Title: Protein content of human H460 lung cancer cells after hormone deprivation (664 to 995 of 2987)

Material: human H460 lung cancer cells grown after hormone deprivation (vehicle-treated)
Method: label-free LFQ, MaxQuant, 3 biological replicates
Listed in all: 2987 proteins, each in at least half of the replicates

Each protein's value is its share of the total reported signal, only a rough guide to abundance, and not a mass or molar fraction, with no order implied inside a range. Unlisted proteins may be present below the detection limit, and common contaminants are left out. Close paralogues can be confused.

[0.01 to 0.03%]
gene	protein
ACAA2	3-ketoacyl-CoA thiolase, mitochondrial
ACIN1	Apoptotic chromatin condensation inducer in the nucleus
ACO2	Aconitate hydratase, mitochondrial
ACSL3	Fatty acid CoA ligase Acsl3
ACTR1A	Alpha-centractin
ACTR3	Actin-related protein 3
AGFG1	Arf-GAP domain and FG repeat-containing protein 1
AIMP1	Aminoacyl tRNA synthase complex-interacting multifunctional protein 1
AIMP2	Aminoacyl tRNA synthase complex-interacting multifunctional protein 2
AKR1A1	Aldo-keto reductase family 1 member A1
AP2B1	AP-2 complex subunit beta
API5	Apoptosis inhibitor 5
ARCN1	Coatomer subunit delta
ARPC1B	Actin-related protein 2/3 complex subunit 1B
ARPC3	Actin-related protein 2/3 complex subunit 3
ASNS	Asparagine synthetase [glutamine-hydrolyzing]
ATAD3B	ATPase family AAA domain-containing protein 3B
ATIC	Bifunctional purine biosynthesis protein ATIC
ATP1B3	Sodium/potassium-transporting ATPase subunit beta-3
ATP2B1	Plasma membrane calcium-transporting ATPase 1
ATP5MF	ATP synthase F(0) complex subunit f, mitochondrial
ATP5MK	ATP synthase F(0) complex subunit k, mitochondrial
ATP5PO	ATP synthase peripheral stalk subunit OSCP, mitochondrial
BAG3	BAG family molecular chaperone regulator 3
BOLA2	BolA-like protein 2
BRI3BP	BRI3-binding protein
BYSL	Bystin
CALD1	Caldesmon
CAPZA1	F-actin-capping protein subunit alpha-1
CAPZA2	F-actin-capping protein subunit alpha-2
CAVIN1	Caveolae-associated protein 1
CBR1	Carbonyl reductase [NADPH] 1
CBX1	Chromobox protein homolog 1
CBX5	Chromobox protein homolog 5
CCAR1	Cell division cycle and apoptosis regulator protein 1
CCDC6	Coiled-coil domain-containing protein 6
CD81	CD81 antigen
CDC37	Hsp90 co-chaperone Cdc37
CDH13	Cadherin-13
CDV3	Protein CDV3 homolog
CHCHD4	Mitochondrial intermembrane space import and assembly protein 40
CHORDC1	Cysteine and histidine-rich domain-containing protein 1
CIAPIN1	Anamorsin
CISD1	CDGSH iron-sulfur domain-containing protein 1
CLINT1	Clathrin interactor 1
CNDP2	Cytosolic non-specific dipeptidase
COPB1	Coatomer subunit beta
CORO1C	Coronin-1C
CRTAP	Cartilage-associated protein
CSE1L	Exportin-2
CSNK2B	Casein kinase II subunit beta
CTSD	Cathepsin D
CTTN	Src substrate cortactin
CUTA	Protein CutA
CYB5A	Cytochrome b5
CYC1	Cytochrome c1, heme protein, mitochondrial
DDAH1	N(G),N(G)-dimethylarginine dimethylaminohydrolase 1
DDX17	Probable ATP-dependent RNA helicase DDX17
DDX18	ATP-dependent RNA helicase DDX18
DDX54	ATP-dependent RNA helicase DDX54
DDX6	Probable ATP-dependent RNA helicase DDX6
DECR1	2,4-dienoyl-CoA reductase [(3E)-enoyl-CoA-producing], mitochondrial
DHX15	ATP-dependent RNA helicase DHX15
DKC1	H/ACA ribonucleoprotein complex subunit DKC1
DLAT	Dihydrolipoyllysine-residue acetyltransferase component of pyruvate dehydrogenase complex, mitochondrial
DNAJA2	DnaJ homolog subfamily A member 2
DNAJC8	DnaJ homolog subfamily C member 8
DPY30	Protein dpy-30 homolog
DSG2	Desmoglein-2
DYNC1H1	Cytoplasmic dynein 1 heavy chain 1
ECI1	Enoyl-CoA delta isomerase 1, mitochondrial
EEA1	Early endosome antigen 1
EFTUD2	116 kDa U5 small nuclear ribonucleoprotein component
EIF1AX	Eukaryotic translation initiation factor 1A, X-chromosomal
EIF2S2	Eukaryotic translation initiation factor 2 subunit 2
EIF3A	Eukaryotic translation initiation factor 3 subunit A
EIF3B	Eukaryotic translation initiation factor 3 subunit B
EIF3G	Eukaryotic translation initiation factor 3 subunit G
EIF3M	Eukaryotic translation initiation factor 3 subunit M
EIF4A3	Eukaryotic initiation factor 4A-III
EIF4E	Eukaryotic translation initiation factor 4E
EIF5B	Eukaryotic translation initiation factor 5B
EIF6	Eukaryotic translation initiation factor 6
EMC7	Endoplasmic reticulum membrane protein complex subunit 7
ENAH	Protein enabled homolog
ENY2	Transcription and mRNA export factor ENY2
ERGIC1	Endoplasmic reticulum-Golgi intermediate compartment protein 1
ERO1A	ERO1-like protein alpha
FAM162A	Protein FAM162A
FAM50A	Protein FAM50A
FARSA	Phenylalanine--tRNA ligase alpha subunit
FARSB	Phenylalanine--tRNA ligase beta subunit
FDPS	Farnesyl pyrophosphate synthase
FLYWCH2	FLYWCH family member 2
FTSJ3	pre-rRNA 2'-O-ribose RNA methyltransferase FTSJ3
FUBP3	Far upstream element-binding protein 3
FXR2	RNA-binding protein FXR2
GAR1	H/ACA ribonucleoprotein complex subunit 1
GARS1	Glycine--tRNA ligase
GCSH	Glycine cleavage system H protein, mitochondrial
GDA	Guanine deaminase
GDI2	Rab GDP dissociation inhibitor beta
GHITM	Growth hormone-inducible transmembrane protein
GLO1	Lactoylglutathione lyase
GLRX	Glutaredoxin-1
GLS	Glutaminase kidney isoform, mitochondrial
GMPS	GMP synthase [glutamine-hydrolyzing]
GNAI2	Guanine nucleotide-binding protein G(i) subunit alpha-2
GNL3	Guanine nucleotide-binding protein-like 3
GNS	N-acetylglucosamine-6-sulfatase
GOLM1	Golgi membrane protein 1
GOT1	Aspartate aminotransferase, cytoplasmic
GPATCH4	G patch domain-containing protein 4
GPC1	Glypican-1
GRSF1	G-rich sequence factor 1
GSTM1	Glutathione S-transferase Mu 1
GSTM3	Glutathione S-transferase Mu 3
GSTO1	Glutathione S-transferase omega-1
GTPBP4	GTP-binding protein 4
HADH	Hydroxyacyl-coenzyme A dehydrogenase, mitochondrial
HADHB	Trifunctional enzyme subunit beta, mitochondrial
HCFC1	Host cell factor 1
HDAC2	Histone deacetylase 2
HM13	Signal peptide peptidase
HMGN5	High mobility group nucleosome-binding domain-containing protein 5
HPCAL1/HPCA	Hippocalcin-like protein 1
HSD17B12	Very-long-chain 3-oxoacyl-CoA reductase
HSD17B4	Peroxisomal multifunctional enzyme type 2
HYPK	Huntingtin-interacting protein K
IDH3B	Isocitrate dehydrogenase [NAD] subunit beta, mitochondrial
IGF2R	Cation-independent mannose-6-phosphate receptor
IQGAP1	Ras GTPase-activating-like protein IQGAP1
KARS1	Lysine--tRNA ligase
KYNU	Kynureninase
LAMC1	Laminin subunit gamma-1
LAMP2	Lysosome-associated membrane glycoprotein 2
LAMTOR5	Ragulator complex protein LAMTOR5
LAP3	Cytosol aminopeptidase
LBR	Delta(14)-sterol reductase LBR
LEMD2	LEM domain-containing protein 2
LGALS3BP	Galectin-3-binding protein
LIN7C	Protein lin-7 homolog C
LLPH	Protein LLP homolog
LMNB2	Lamin-B2
LRPAP1	Alpha-2-macroglobulin receptor-associated protein
LSM4	U6 snRNA-associated Sm-like protein LSm4
LSM8	U6 snRNA-associated Sm-like protein LSm8
LTA4H	Leukotriene A-4 hydrolase
LUC7L3	Luc7-like protein 3
MAGEB2	Melanoma-associated antigen B2
MAP1B	Microtubule-associated protein 1B
MAPRE1	Microtubule-associated protein RP/EB family member 1
MARS1	Methionine--tRNA ligase, cytoplasmic
MBNL1/MBNL2	Muscleblind-like protein 1
MCFD2	Multiple coagulation factor deficiency protein 2
MCM2	DNA replication licensing factor MCM2
MCM3	DNA replication licensing factor MCM3
MCM5	DNA replication licensing factor MCM5
MCM6	DNA replication licensing factor MCM6
ME2	NAD-dependent malic enzyme, mitochondrial
MGST1	Microsomal glutathione S-transferase 1
MIA3	Transport and Golgi organization protein 1 homolog
MISP	Mitotic interactor and substrate of PLK1
MMAB	Corrinoid adenosyltransferase MMAB
MRPL50	Large ribosomal subunit protein mL50
MTHFD1	C-1-tetrahydrofolate synthase, cytoplasmic
MTREX	Exosome RNA helicase MTR4
MYBBP1A	Myb-binding protein 1A
MYCBP	c-Myc-binding protein
NANS	N-acetylneuraminate-9-phosphate synthase
NARS1	Asparagine--tRNA ligase, cytoplasmic
NAT10	RNA cytidine acetyltransferase
NCEH1	Neutral cholesterol ester hydrolase 1
NDUFS1	NADH-ubiquinone oxidoreductase 75 kDa subunit, mitochondrial
NDUFS8	NADH dehydrogenase [ubiquinone] iron-sulfur protein 8, mitochondrial
NDUFV2	NADH dehydrogenase [ubiquinone] flavoprotein 2, mitochondrial
NEDD8	Ubiquitin-like protein NEDD8
NENF	Neudesin
NGDN	Neuroguidin
NLN	Neurolysin, mitochondrial
NOP14	Nucleolar protein 14
NSA2	Ribosome biogenesis protein NSA2 homolog
NSFL1C	NSFL1 cofactor p47
NSUN2	RNA cytosine C(5)-methyltransferase NSUN2
NUCB2	Nucleobindin-2
NUP50	Nuclear pore complex protein Nup50
NUP62	Nuclear pore glycoprotein p62
NUP93	Nuclear pore complex protein Nup93
NUP98	Nuclear pore complex protein Nup98-Nup96
OCIAD1	OCIA domain-containing protein 1
PAFAH1B2	Platelet-activating factor acetylhydrolase IB subunit alpha2
PAICS	Bifunctional phosphoribosylaminoimidazole carboxylase/phosphoribosylaminoimidazole succinocarboxamide synthetase
PAPSS2	Bifunctional 3'-phosphoadenosine 5'-phosphosulfate synthase 2
PAWR	PRKC apoptosis WT1 regulator protein
PCMT1	Protein-L-isoaspartate(D-aspartate) O-methyltransferase
PDCD5	Programmed cell death protein 5
PDCD6	Programmed cell death protein 6
PDHB	Pyruvate dehydrogenase E1 component subunit beta, mitochondrial
PDHX	Pyruvate dehydrogenase protein X component, mitochondrial
PDS5A	Sister chromatid cohesion protein PDS5 homolog A
PFAS	Phosphoribosylformylglycinamidine synthase
PGAM5	Serine/threonine-protein phosphatase PGAM5, mitochondrial
PGRMC2	Membrane-associated progesterone receptor component 2
PHGDH	D-3-phosphoglycerate dehydrogenase
PLS3	Plastin-3
POLR2A	DNA-directed RNA polymerase II subunit RPB1
POLR2H	DNA-directed RNA polymerases I, II, and III subunit RPABC3
POR	NADPH--cytochrome P450 reductase
PPA2	Inorganic pyrophosphatase 2, mitochondrial
PPP1CA	Serine/threonine-protein phosphatase PP1-alpha catalytic subunit
PPP1R9B	Neurabin-2
PRDX2	Peroxiredoxin-2
PRDX5	Peroxiredoxin-5, mitochondrial
PRMT1	Protein arginine N-methyltransferase 1
PRPF3	U4/U6 small nuclear ribonucleoprotein Prp3
PRPF40A	Pre-mRNA-processing factor 40 homolog A
PRPF8	Pre-mRNA-processing-splicing factor 8
PRRC2C	Protein PRRC2C
PSAT1	Phosphoserine aminotransferase
PSIP1	PC4 and SFRS1-interacting protein
PSMA2	Proteasome subunit alpha type-2
PSMA4	Proteasome subunit alpha type-4
PSMB3	Proteasome subunit beta type-3
PSMC2	26S proteasome regulatory subunit 7
PSMC3	26S proteasome regulatory subunit 6A
PSMC4	26S proteasome regulatory subunit 6B
PSMC5	26S proteasome regulatory subunit 8
PSMD1	26S proteasome non-ATPase regulatory subunit 1
PSMD13	26S proteasome non-ATPase regulatory subunit 13
PSMD6	26S proteasome non-ATPase regulatory subunit 6
PSMD7	26S proteasome non-ATPase regulatory subunit 7
PTGES2	Prostaglandin E synthase 2
PTGR1	Prostaglandin reductase 1
PUF60	Poly(U)-binding-splicing factor PUF60
PWP1	Periodic tryptophan protein 1 homolog
PYCR2	Pyrroline-5-carboxylate reductase 2
RAB11B/RAB11A	Ras-related protein Rab-11B
RAB14	Ras-related protein Rab-14
RAC1/RAC3	Ras-related C3 botulinum toxin substrate 1
RANBP2	E3 SUMO-protein ligase RanBP2
RANGAP1	Ran GTPase-activating protein 1
RARS1	Arginine--tRNA ligase, cytoplasmic
RCC2	Protein RCC2
RCN2	Reticulocalbin-2
RHOA	Transforming protein RhoA
RNPEP	Aminopeptidase B
RNPS1	RNA-binding protein with serine-rich domain 1
RPA2	Replication protein A 32 kDa subunit
RPA3	Replication protein A 14 kDa subunit
RPL37A	Large ribosomal subunit protein eL43
RPL38	Large ribosomal subunit protein eL38
RPS23	Small ribosomal subunit protein uS12
RPS27L	Ribosomal protein eS27-like
RPS29	Small ribosomal subunit protein uS14
RRS1	Ribosome biogenesis regulatory protein homolog
RTN1	Reticulon-1
S100A13	Protein S100-A13
SCARB1	Scavenger receptor class B member 1
SCO1	Protein SCO1 homolog, mitochondrial
SDC1	Syndecan-1
SDF4	45 kDa calcium-binding protein
SDHA	Succinate dehydrogenase [ubiquinone] flavoprotein subunit, mitochondrial
SEC22B	Vesicle-trafficking protein SEC22b
SEPTIN2	Septin-2
SERPINB1	Leukocyte elastase inhibitor
SF3A2	Splicing factor 3A subunit 2
SF3A3	Splicing factor 3A subunit 3
SF3B3	Splicing factor 3B subunit 3
SF3B5	Splicing factor 3B subunit 5
SFXN1	Sideroflexin-1
SKP1	S-phase kinase-associated protein 1
SMAP	Small acidic protein
SMC3	Structural maintenance of chromosomes protein 3
SMNDC1	Survival of motor neuron-related-splicing factor 30
SNCA	Alpha-synuclein
SNRPA1	U2 small nuclear ribonucleoprotein A'
SNW1	SNW domain-containing protein 1
SON	Protein SON
SORD	Sorbitol dehydrogenase
SRGN	Serglycin
SRP9	Signal recognition particle 9 kDa protein
SRPRB	Signal recognition particle receptor subunit beta
SRRM2	Serine/arginine repetitive matrix protein 2
SRSF11	Serine/arginine-rich splicing factor 11
STUB1	E3 ubiquitin-protein ligase CHIP
SUCLG1	Succinate--CoA ligase [ADP/GDP-forming] subunit alpha, mitochondrial
TAGLN2	Transgelin-2
TARDBP	TAR DNA-binding protein 43
TCEA1	Transcription elongation factor A protein 1
TIAL1	Nucleolysin TIAR
TIMM10	Mitochondrial import inner membrane translocase subunit Tim10
TIMM44	Mitochondrial import inner membrane translocase subunit TIM44
TIMM8A	Mitochondrial import inner membrane translocase subunit Tim8 A
TJP1	Tight junction protein 1
TMCO1	Calcium load-activated calcium channel
TMED7	Transmembrane emp24 domain-containing protein 7
TMEM109	Voltage-gated monoatomic cation channel TMEM109
TMOD3	Tropomodulin-3
TMX1	Thioredoxin-related transmembrane protein 1
TOMM40	Mitochondrial import receptor subunit TOM40 homolog
TOMM6	Mitochondrial import receptor subunit TOM6 homolog
TOR1AIP1	Torsin-1A-interacting protein 1
TOR1AIP2	Torsin-1A-interacting protein 2
TPD52	Tumor protein D52
TPD52L2	Tumor protein D54
TPM1	Tropomyosin alpha-1 chain
TRMT112	Multifunctional methyltransferase subunit TRM112-like protein
TUBA1A/TUBA3D/TUBA3C	Tubulin alpha-1A chain
TUBA4A	Tubulin alpha-4A chain
TXN2	Thioredoxin, mitochondrial
U2SURP	U2 snRNP-associated SURP motif-containing protein
UBAP2L	Ubiquitin-associated protein 2-like
UBE2I	SUMO-conjugating enzyme UBC9
UBE2M	NEDD8-conjugating enzyme Ubc12
UBTF	Nucleolar transcription factor 1
UGGT1	UDP-glucose:glycoprotein glucosyltransferase 1
UQCC2	Ubiquinol-cytochrome c reductase complex assembly factor 2
UQCRB	Cytochrome b-c1 complex subunit 7
UQCRFS1/UQCRFS1P1	Cytochrome b-c1 complex subunit Rieske, mitochondrial
UTP18	U3 small nucleolar RNA-associated protein 18 homolog
UTP20	Small subunit processome component 20 homolog
VARS1	Valine--tRNA ligase
VCL	Vinculin
WBP11	WW domain-binding protein 11
WDR3	WD repeat-containing protein 3
WDR43	WD repeat-containing protein 43
XPO1	Exportin-1
YBX3	Y-box-binding protein 3
YWHAH	14-3-3 protein eta
ZC3H14	Zinc finger CCCH domain-containing protein 14
ZFR	Zinc finger RNA-binding protein
ZNF207	BUB3-interacting and GLEBS motif-containing protein ZNF207